# Mus musculus Dido1 (Death-inducer obliterator 1)

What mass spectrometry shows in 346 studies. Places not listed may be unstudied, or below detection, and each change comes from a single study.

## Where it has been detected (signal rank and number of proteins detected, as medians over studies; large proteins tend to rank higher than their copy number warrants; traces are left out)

  Hepa 1-6 cells | rank 520 of 7800 (1 study)
  Th17 cells | rank 470 of 6000 (1 study)
  ML-1 cells | rank 560 of 7000 (1 study)
  B16-F10 cells | rank 590 of 7400 (1 study)
  KP-1 cells | rank 510 of 3600 (1 study)
  MH22a cells | rank 690 of 6300 (1 study)
  E0771 cells | rank 710 of 6000 (1 study)
  small intestine | rank 820 of 6900 (1 study)
  quadriceps muscle | rank 640 of 3100 (1 study)
  spinal cord macrophages | rank 1200 of 8400 (1 study)
  embryo head | rank 1100 of 7400 (1 study)
  induced regulatory T cells | rank 840 of 3800 (1 study)
  activated CD4+ T cells | rank 940 of 4600 (2 studies, 770 to 1100)
  spleen B cells | rank 1100 of 5900 (2 studies, 890 to 1200)
  T cells | rank 1200 of 6100 (3 studies, 1100 to 3800)
  blood myeloid cells | rank 1200 of 6000 (1 study)
  KPK cells | rank 970 of 3700 (1 study)
  B cells | rank 1300 of 6000 (3 studies, 530 to 1300)
  lymph node T cells | rank 1400 of 7000 (1 study)
  blood progenitor cells | rank 1500 of 8300 (1 study)
  cortical neurons (Mus musculus with West Nile virus) | rank 1200 of 4800 (1 study)
  naive CD4+ T cells | rank 1100 of 4200 (2 studies, 1000 to 1200)
  marginal zone B cells | rank 1200 of 4900 (1 study)
  splenic marginal zone B cells | rank 1200 of 4900 (1 study)
  Th2 cells | rank 1500 of 7200 (2 studies, 1400 to 1700)
  activated B cells | rank 1700 of 7800 (2 studies, 1600 to 1800)
  CGR8 cells | rank 1600 of 6000 (1 study)
  preMegE bone marrow progenitors | rank 1300 of 4200 (1 study)
  hepatoma cells | rank 1900 of 8600 (1 study)
  spermatogonia | rank 1600 of 5900 (2 studies, 1200 to 2100)
  colon epithelium (Mus musculus with Citrobacter rodentium) | rank 1700 of 6300 (1 study)
  retina | rank 1500 of 4500 (9 studies, middle half 760 to 2100)
  AML cells | rank 1700 of 5600 (1 study)
  MutuDC cells | rank 1800 of 6400 (1 study)
  preCFU-E bone marrow progenitors | rank 1500 of 4400 (1 study)
  anterior presomitic mesoderm | rank 2000 of 7500 (1 study)
  CD4+ T cells | rank 2000 of 7100 (7 studies, 940 to 3500)
  pluripotent stem cells | rank 2000 of 7000 (1 study)
  spinal cord neural stem cells | rank 1700 of 5400 (1 study)
  bone marrow pro/pre-B cells | rank 1500 of 4200 (1 study)
  neural retina | rank 1900 of 6200 (2 studies, 1300 to 2400)
  posterior presomitic mesoderm | rank 2100 of 7400 (1 study)
  embryonic stem cells | rank 1700 of 5000 (23 studies, middle half 1400 to 2300)
  head | rank 1800 of 5800 (1 study)
  colon epithelial cells | rank 1900 of 5800 (4 studies, 1100 to 3100)
  spinal cord | rank 1700 of 5100 (2 studies, 180 to 3300)
  somites | rank 2100 of 7500 (1 study)
  bone marrow inflammatory monocytes | rank 2000 of 6700 (1 study)
  cecal submucosal edema | rank 1100 of 2100 (1 study)
  glomeruli | rank 2500 of 9700 (1 study)
  natural killer cells | rank 1700 of 4600 (1 study)
  spermatocytes | rank 2100 of 7000 (1 study)
  CD8+ T cells | rank 2100 of 6700 (11 studies, middle half 2000 to 2800)
  naive CD8+ T cells | rank 1800 of 4700 (2 studies)
  neocortex | rank 1900 of 5100 (1 study)
  embryo | rank 2000 of 5700 (1 study)
  round spermatids | rank 2100 of 6100 (2 studies, 1300 to 2900)
  ovary | rank 2300 of 6900 (2 studies, 200 to 4300)
  lung tumor | rank 1900 of 5000 (2 studies, 1400 to 2500)
  cortical GFP-negative cells | rank 1700 of 3900 (2 studies, 1500 to 2000)
  inhibitory forebrain neurons | rank 1700 of 3800 (1 study)
  fibroblasts | rank 2200 of 6400 (2 studies, 2000 to 2400)
  LLC cells | rank 2100 of 5500 (1 study)
  kidney medullary cells | rank 1900 of 4200 (1 study)
  neural stem cells | rank 2300 of 6500 (2 studies, 2200 to 2400)
  mast cells | rank 2300 of 6600 (1 study)
  cortical neurons | rank 2300 of 6000 (5 studies, 960 to 4100)
  Paneth cells (Mus musculus with Salmonella enterica) | rank 2000 of 4600 (1 study)
  Paneth cells | rank 2000 of 4600 (1 study)
  primary myoblasts | rank 2100 of 5000 (2 studies, 2000 to 2300)
  embryonic fibroblasts | rank 2400 of 6500 (16 studies, middle half 1500 to 3000)
  liver sinusoidal endothelial cells | rank 2400 of 6500 (1 study)
  Hoxb8-FL cells | rank 1500 of 2600 (1 study)
  bone marrow monocytes | rank 1900 of 4100 (1 study)
  cytotoxic T cells | rank 2500 of 6600 (5 studies, 2200 to 2900)
  microglia | rank 2400 of 6300 (7 studies, 840 to 3800)
  lineage-negative bone marrow cells | rank 2000 of 4000 (1 study)
  femur | rank 2500 of 6200 (1 study)
  Ba/F3 cells | rank 2300 of 5300 (2 studies, 2200 to 2400)
  forebrain excitatory neurons | rank 2200 of 4700 (1 study)
  cancer-associated fibroblasts | rank 2400 of 5500 (1 study)
  thymus | rank 2900 of 7900 (2 studies, 2800 to 2900)
  bone marrow neutrophils | rank 2000 of 3800 (2 studies, 1900 to 2100)
  bEnd.3 cells | rank 2400 of 5600 (1 study)
  striatum | rank 2900 of 7800 (3 studies, 2500 to 5400)
  skin fibroblasts | rank 2400 of 5400 (1 study)
  pancreatic cancer cells | rank 2700 of 7100 (1 study)
  primary neurons | rank 3200 of 9200 (1 study)
  cortex | rank 2700 of 6700 (1 study)
  heart | rank 2600 of 6200 (4 studies, 2200 to 4600)
  pelvis | rank 2600 of 6100 (1 study)
  intestinal crypts | rank 2100 of 4100 (1 study)
  LM3 cells | rank 2600 of 5800 (1 study)
  activated splenocytes | rank 2500 of 5000 (1 study)
  forebrain | rank 3000 of 7600 (1 study)
  embryonic cerebral cortex | rank 2700 of 6200 (2 studies, 2300 to 3100)
  retinal progenitor cells | rank 2400 of 4700 (1 study)
  spinal cord stem cell cultures | rank 2400 of 4900 (1 study)
  NIH-3T3 cells | rank 2600 of 5700 (5 studies, 1500 to 3200)
  forearm bone | rank 2800 of 6400 (1 study)
  liver endothelial cells | rank 2200 of 4100 (1 study)
  glomerular endothelial cells | rank 2200 of 4000 (1 study)
  gonadal white adipocytes | rank 3100 of 7600 (1 study)
  J774A.1 cells | rank 2700 of 5900 (1 study)
  muscle stem cells | rank 2700 of 5900 (2 studies, 2600 to 2800)
  mIMCD-3 cells | rank 2500 of 5100 (2 studies, 1500 to 3500)
  kidney tubules | rank 2700 of 5600 (1 study)
  MIN6 cells | rank 3200 of 8300 (1 study)
  BMA3.1A7 cells | rank 2700 of 5500 (1 study)
  astrocytes | rank 3000 of 6800 (2 studies, 1200 to 4800)
  peritoneal exudate cells | rank 2500 of 4700 (1 study)
  kidney glomerulus | rank 3400 of 8800 (1 study)
  bone marrow-derived macrophages | rank 3100 of 7000 (4 studies, 1300 to 4400)
  gastruloids | rank 2600 of 5000 (1 study)
  small intestine epithelium | rank 2600 of 4900 (1 study)
  Hoxb8 progenitor cells | rank 2600 of 4800 (1 study)
  submandibular gland | rank 2300 of 3600 (1 study)
  pre-B cells | rank 2100 of 3100 (1 study)
  brain endothelial cells | rank 3100 of 6400 (2 studies, 1300 to 4900)
  IMG microglial cells | rank 3500 of 7700 (2 studies, 3400 to 3600)
  testis | rank 3200 of 6600 (6 studies, 1300 to 4500)
  liver | rank 3200 of 6300 (28 studies, middle half 2200 to 3700)
  γδT17 cells | rank 3100 of 6100 (1 study)
  diaphragm | rank 3200 of 6100 (1 study)
  kidney | rank 3200 of 6300 (6 studies, 1300 to 5000)
  intestinal organoids | rank 3000 of 5300 (2 studies, 2500 to 3400)
  glomerulus | rank 3200 of 6200 (4 studies, 2600 to 4200)
  peritoneal mast cells | rank 2800 of 4700 (1 study)
  lung fibroblasts | rank 3500 of 7100 (1 study)
  intestinal epithelial cells | rank 3500 of 7300 (1 study)
  podocytes | rank 3500 of 7400 (1 study)
  BV-2 cells | rank 3300 of 6200 (3 studies, 2800 to 5200)
  mini-oocytes | rank 3200 of 6000 (1 study)
  nucleus pulposus | rank 2700 of 4300 (1 study)
  ileum | rank 3300 of 6100 (1 study)
  blastocyst | rank 3100 of 5200 (2 studies, 3000 to 3200)
  brain | rank 3700 of 7500 (9 studies, middle half 3300 to 4400)
  spleen | rank 3700 of 7500 (9 studies, middle half 2100 to 3900)
  visceral adipose tissue | rank 3400 of 6400 (2 studies, 1300 to 5500)
  cardiac outflow tract | rank 3400 of 6200 (1 study)
  immortalized bone marrow-derived macrophages | rank 3000 of 4900 (3 studies, 2200 to 3300)
  dorsal root ganglion | rank 4100 of 8800 (2 studies, 3900 to 4400)
  neuroblastoma tumor | rank 4000 of 8200 (2 studies, 3800 to 4200)
  RAW264.7 cells | rank 3300 of 5500 (2 studies, 3000 to 3600)
  proximal colon | rank 3500 of 5900 (1 study)
  MEF cells | rank 3200 of 5100 (1 study)
  distal colon | rank 3500 of 6000 (1 study)
  cerebellum | rank 3700 of 6700 (4 studies, 1400 to 4600)
  soleus muscle | rank 3100 of 4800 (1 study)
  pancreatic islets | rank 4200 of 8400 (3 studies, 3300 to 4500)
  subcutaneous adipose tissue | rank 3600 of 6200 (2 studies, 1800 to 5500)
  iKras PDAC cells | rank 3300 of 5100 (1 study)
  Neuro-2a cells | rank 3900 of 7200 (2 studies, 3300 to 4600)
  frontal cortex | rank 3400 of 5400 (2 studies, 2600 to 4200)
  paw skin | rank 3900 of 6900 (2 studies, 3700 to 4000)
  macrophages | rank 3500 of 5500 (2 studies, 3100 to 3900)
  C2C12 cells | rank 4000 of 7200 (1 study)
  midbrain | rank 3400 of 5100 (1 study)
  preosteoclasts | rank 3600 of 5600 (1 study)
  brown adipose tissue | rank 3600 of 5300 (3 studies, 1500 to 5000)
  intestine | rank 4400 of 7800 (2 studies, 4000 to 4700)
  hippocampus | rank 4200 of 6800 (5 studies, 1500 to 4800)
  cerebral cortex | rank 4100 of 6700 (4 studies, 1200 to 4500)
  lung | rank 4400 of 7400 (8 studies, middle half 3400 to 4700)
  hepatocytes | rank 4100 of 6600 (3 studies, 1400 to 4400)
  lung adenocarcinoma cells | rank 3800 of 5500 (1 study)
  colon | rank 4800 of 8800 (3 studies, 2700 to 6100)
  tenocytes | rank 4000 of 6200 (1 study)
  NSC-34 cells | rank 4100 of 6300 (1 study)
  hematopoietic progenitor cells | rank 4600 of 6600 (1 study)
  large intestine | rank 4800 of 7300 (1 study)
  pancreas | rank 5200 of 7900 (1 study)
  hippocampal neurons | rank 5300 of 8000 (1 study)
  stomach | rank 5400 of 8000 (2 studies, 5300 to 5400)
  thalamus | rank 5700 of 8800 (1 study)

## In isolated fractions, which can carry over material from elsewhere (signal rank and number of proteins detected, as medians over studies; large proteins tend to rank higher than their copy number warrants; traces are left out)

  embryonic stem cells, nuclear extract | rank 170 of 3800 (1 study)
  forebrain excitatory neurons, nucleus | rank 210 of 2100 (1 study)
  embryonic stem cells, chromatin | rank 310 of 3500 (5 studies, 200 to 1000)
  early differentiated embryonic stem cells, chromatin | rank 370 of 4200 (1 study)
  pluripotent stem cells, chromatin | rank 500 of 5600 (1 study)
  epiblast stem cells, chromatin | rank 640 of 4000 (1 study)
  pachytene/diplotene/diakinesis spermatocytes, chromatin | rank 520 of 2000 (1 study)
  C2C12 cells, nucleus | rank 930 of 5800 (1 study)
  embryonic stem cells, nucleus | rank 840 of 4200 (3 studies, 580 to 900)
  brain, pericentric heterochromatin | rank 720 of 2800 (1 study)
  embryonic stem cells, mitotic chromosomes | rank 780 of 3100 (1 study)

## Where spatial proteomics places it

  nucleus, non-chromatin | E14TG2a cells
  nucleus, including nuclear pore complex | cortical neurons
  nucleus | liver

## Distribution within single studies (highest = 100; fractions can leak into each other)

  microglia 100, BV-2 cells 13, cultured microglia 7
  fractions of neural stem cells: nucleus 100, whole 25, cytosol 10

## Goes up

  48 h vs 0 h — mouse embryonic stem cell-derived gastruloids — 1.6× (n=3)
  Pam3CSK4 priming then transfected lipid IVa vs untreated — immortalized bone-marrow-derived macrophages from mice — 1.5× (n=3)
  osmotic stress (sucrose 450 mosm/L, 24 h) vs control medium, both mock transfected — mouse embryonic fibroblast (MEF) cells — 1.8× (n=5)
  osmotic stress (sucrose 450 mosm/L, 24 h) vs control medium, both Bpgm knockdown — mouse embryonic fibroblast (MEF) cells — 1.6× (n=5)
  10% vs 1% fetal calf serum (48 h) — mouse NIH 3T3 fibroblasts — 3.5× (n=3)
  spared nerve injury vs sham surgery, 14 days after — sciatic nerve of 4-week-old male mice — 1.8× (n=6)

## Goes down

  50 uM H2O2 for 6 h vs untreated — mouse 661W photoreceptor-derived cells — 2.3× (n=3)
  50 uM H2O2 for 12 h vs untreated — mouse 661W photoreceptor-derived cells — 1.9× (n=3)
  activated vs naive — primary B cells from mouse lymph nodes — 1.5× (n=3)
  TLR9 ligand added vs none, in wild-type B cells stimulated with anti-IgM and anti-CD40 — splenic CD23+ B cells from mice, purified and stimulated in vitro — 1.3× (n=4)
  TLR9 ligand added vs none, in Rock1 knockout B cells stimulated with anti-IgM and anti-CD40 — splenic CD23+ B cells from mice, purified and stimulated in vitro — 1.3× (n=4)
  anti-IgM (40 h) vs naive — B cells purified from lymph nodes of adult C57BL/6 mice — 1.8× (n=3)
  anti-IgM + anti-CD40 (40 h) vs naive — B cells purified from lymph nodes of adult C57BL/6 mice — 1.8× (n=3)
  anti-IgM + anti-CD40 + IL-4 (40 h) vs naive — B cells purified from lymph nodes of adult C57BL/6 mice — 1.7× (n=3)
  Compound 27 Elovl1 inhibitor (7 days) vs vehicle — membrane fraction of bone marrow cells from INR leukemic mice co-cultured with bone marrow endothelial cells — 1.5× (n=3)
  72 h of epiblast-like cell induction vs untreated — mouse embryonic stem cells (E14TG2a) differentiated towards epiblast-like cells — 1.7× (n=4)
  day 4 neutrophils vs day 0 progenitors, control cells — neutrophils differentiated from mouse Hoxb8 cells for 4 days vs mouse Hoxb8 cell-derived progenitors, before differentiation — 2.2× (n=3)
  ethanol vs untreated, in wild-type cells — mouse kidney medullary (KM) cells — 2× (n=3)
  postnatal day 1 vs embryonic day 15.5, wild type — whole lenses of postnatal day 1 C57BL/6J mice vs whole lenses of embryonic day 15.5 C57BL/6J mice — 1.6× (n=3)
  IL-4 and IL-33 vs untreated — cultured primary mouse mast cells — 1.5× (n=4)
  IgE, IL-4 and IL-33 vs untreated — cultured primary mouse mast cells — 1.7× (n=4)
  beta-cell Vps41 knockout vs floxed control — pancreatic islets of female mice — 1.7× (n=3)
  heat stress vs control — mouse RAW264.7 macrophage cells — 1.7× (n=3)

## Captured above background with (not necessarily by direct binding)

  anti-LC3 pull-down vs control IgG pull-down — anti-LC3 pull-downs from brain lysate of adult mice vs anti-IgG pull-downs from brain lysate of adult mice — 6.7× (n=3)
  anti-RBM5 rabbit antibody pull-down vs no-antibody control, wild type — brain tissue of wild-type and R6/2 Huntington's disease model mice, co-immunoprecipitation — quantified only in WT RBM5 rabbit Ab (n=4)
  Klf2 pull-down vs control pull-down — nuclear extracts of mouse embryonic stem cells incubated with beads — 2× (n=2, technical repeats)
  TAF3 reader-BASU pull-down vs nuclear BASU alone — streptavidin pull-downs of nuclear lysates from mouse embryonic stem cells expressing BASU-tagged constructs — 2.3× (n=4)
  TET1 pull-down from wild-type cells vs Tet1 knockout cells — anti-TET1 ChIP-MS pull-downs from mouse embryonic stem cells grown in serum plus LIF — quantified only in wild type (n=3)
  Flag-SUZ12-L pull-down vs untagged Suz12 knockout — anti-FLAG pull-downs from nuclear extracts of mouse embryonic stem cells — 16× (n=3)
  biotin-labelled p300 proximity pull-down vs no-biotin control — streptavidin pull-downs from mouse gastruloids expressing a p300 proximity-labelling fusion — quantified only in Plus biotin (n=3)
  anti-PER2 immunoprecipitation vs IgG control, wild-type extract — immunoprecipitates from liver nuclear extracts of mice — 3.6× (n=2)
  anti-PER2 immunoprecipitation from wild-type vs Per1/2 knockout extract — immunoprecipitates from liver nuclear extracts of mice — 2× (n=2)
  TRF2 ChIP vs IgG ChIP — ChIP pull-downs of crosslinked chromatin from mouse liver — 47× (n=4)
  BIN1 isoform 1-TurboID vs cytosolic TurboID proximity labeling — streptavidin pull-downs of TurboID-biotinylated proteins from mouse N2a neuroblastoma cells stably expressing TurboID, labelled with 50 µM biotin for 30 min — 2.5× (n=3)
  Biotin-pd7SK pull-down vs scrambled Biotin-scr control — streptavidin pull-downs with biotinylated RNA oligonucleotides from lysate of mouse NSC-34 cells — 7.1× (n=3)

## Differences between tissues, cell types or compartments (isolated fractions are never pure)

  isolated brain endothelial cells vs full brain tissue — Mus musculus — 2.6× higher (n=4)
  dorsal spinal cord vs dorsal root ganglia — Mus musculus — 2.1× lower (n=6)
  kidney vs liver, ZT4 — Mus musculus nuclear extract — 1.7× lower (n=3)
  mesangial cells vs endothelial cells — Mus musculus — 1.5× lower (n=5)
  nucleus vs whole cell input — mouse neural stem cells — 4× higher (n=4)
  nucleus vs cytosol — mouse neural stem cells — 9.6× higher (n=4)
  podocytes vs endothelial cells — Mus musculus — 3.3× lower (n=5)
  outer nuclear layer vs photoreceptor segments, in control mice — Mus musculus — 1.6× higher (n=6)

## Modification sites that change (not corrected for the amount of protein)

  S1015 phosphorylation (Q8C9B9): JAK2 V617F vs wild-type JAK2, both untreated — mouse Ba/F3 pro-B cells expressing JAK2 — 3.5× lower (n=4)
  S1016 phosphorylation (Q8C9B9): 4OHT induction of cRAF-ErT2 (2 h) vs non-induced, both with DMSO — Erk1-knockout, Erk2-null mouse embryonic stem cells expressing analogue-sensitive Erk2 Q103A and inducible cRAF-ErT2 — 1.5× lower (n=3)
  S1035 phosphorylation (Q8C9B9): ruxolitinib and EPO vs EPO alone, wild-type JAK2 — mouse Ba/F3 pro-B cells expressing JAK2 — 1.9× higher (n=4)
  S1199 phosphorylation (Q8C9B9): insulin stimulation vs no insulin, both untreated — 3T3-L1 adipocytes differentiated in culture from fibroblasts — quantified only in control insulin (n=4)
  S1199 phosphorylation (Q8C9B9): JAK2 V617F vs wild-type JAK2, both untreated — mouse Ba/F3 pro-B cells expressing JAK2 — 2.4× lower (n=4)
  S1199 phosphorylation (Q8C9B9): quizartinib (24 h) vs untreated — mouse Ba/F3 cells expressing FLT3-ITD with the insertion in the juxtamembrane domain — 1.7× higher (n=4)
  S1256 phosphorylation (Q8C9B9): EPO vs untreated, wild-type JAK2 — mouse Ba/F3 pro-B cells expressing JAK2 — 1.8× lower (n=4)
  S1256 phosphorylation (Q8C9B9): ruxolitinib and EPO vs EPO alone, wild-type JAK2 — mouse Ba/F3 pro-B cells expressing JAK2 — 1.8× higher (n=4)
  S1256 phosphorylation (Q8C9B9): Ybx1 shRNA knockdown vs non-targeting shRNA — mouse Ba/F3 pro-B cells expressing JAK2 V617F — 1.8× higher (n=4)
  S1256 phosphorylation (Q8C9B9): etoposide (0.5 µM, 4 h) vs untreated — mouse embryonic stem cells grown in SILAC medium — 1.5× lower (n=2)
  S1322 phosphorylation (Q8C9B9): high KCl (56 mM, 5 min) vs low KCl (5.6 mM, 5 min) — cultured hippocampal neurons from mouse embryos (DIV21) — 1.6× higher (n=4)
  S1336 phosphorylation (Q8C9B9): 72 h of epiblast-like cell induction vs untreated — mouse embryonic stem cells (E14TG2a) differentiated towards epiblast-like cells — 2× lower (n=4)
  S1840 phosphorylation (Q8C9B9): insulin (100 nM, 10 min) vs no insulin, in control cells — mouse 3T3-L1 adipocytes differentiated in culture — 1.6× higher (n=6)
  S589 phosphorylation (Q8C9B9): TrkC D240A;D242A knock-in vs wild type — cortex of 4-6 week-old mice — 1.4× higher (n=4)
  S657 phosphorylation (Q8C9B9): BCNU and auranofin (2 h) vs untreated, both stimulated with insulin — 3T3-L1 adipocytes differentiated in culture from fibroblasts — 2.4× higher (n=4)
  S657 phosphorylation (Q8C9B9): insulin (100 nM, 10 min) vs no insulin, in control cells — mouse 3T3-L1 adipocytes differentiated in culture — 3× higher (n=6)
  S657 phosphorylation (Q8C9B9): insulin (100 nM, 10 min) vs no insulin, in dexamethasone-treated cells — mouse 3T3-L1 adipocytes differentiated in culture — quantified only in dex insulin (n=4)
  S657 phosphorylation (Q8C9B9): TNF vs untreated, both insulin-stimulated — mouse 3T3-L1 adipocytes differentiated in culture — 1.8× lower (n=4)
  S657 phosphorylation (Q8C9B9): antimycin A vs untreated, both insulin-stimulated — mouse 3T3-L1 adipocytes differentiated in culture — 1.8× lower (n=4)
  S657 phosphorylation (Q8C9B9): etoposide (0.5 µM, 4 h) vs untreated — mouse embryonic stem cells grown in SILAC medium — 2.1× lower (n=2)
  S657 phosphorylation (Q8C9B9): day 3 vs day 1 after plating, wild-type Erk1 — mouse NIH3T3 cell clones stably expressing human Erk1 — 2.8× lower (n=3)
  S657 phosphorylation (Q8C9B9): day 3 vs day 1 after plating, Erk1 R84S — mouse NIH3T3 cell clones stably expressing human Erk1 — 2.9× lower (n=3)
  S8 phosphorylation (Q8C9B9): JAK2 V617F vs wild-type JAK2, both untreated — mouse Ba/F3 pro-B cells expressing JAK2 — 4.9× lower (n=4)
  S802 phosphorylation (Q8C9B9): Ybx1 shRNA knockdown vs non-targeting shRNA — mouse Ba/F3 pro-B cells expressing JAK2 V617F — 1.7× higher (n=4)
  S802 and/or S806 phosphorylation (Q8C9B9): ErbB2 knock-in with ERRα knockout vs wild type — hearts of 15-week-old male FVB mice — quantified only in Wild type (n=5)
  S806 phosphorylation (Q8C9B9): Ybx1 shRNA knockdown vs non-targeting shRNA — mouse Ba/F3 pro-B cells expressing JAK2 V617F — 1.7× higher (n=4)
  S806 phosphorylation (Q8C9B9): etoposide (0.5 µM, 4 h) vs untreated — mouse embryonic stem cells grown in SILAC medium — 2.4× lower (n=2)
  S806 phosphorylation (Q8C9B9): day 3 vs day 1 after plating, Erk1 R84H — mouse NIH3T3 cell clones stably expressing human Erk1 — 2.2× higher (n=3)
  T1206 phosphorylation (Q8C9B9): Slk shRNA knockdown vs control lentivirus — cultured primary cortical neurons from mouse embryos, transduced with lentivirus — 1.3× lower (n=5)
  T1252 phosphorylation (Q8C9B9): EPO vs untreated, wild-type JAK2 — mouse Ba/F3 pro-B cells expressing JAK2 — 1.8× lower (n=4)
  T1252 phosphorylation (Q8C9B9): ruxolitinib and EPO vs EPO alone, wild-type JAK2 — mouse Ba/F3 pro-B cells expressing JAK2 — 1.8× higher (n=4)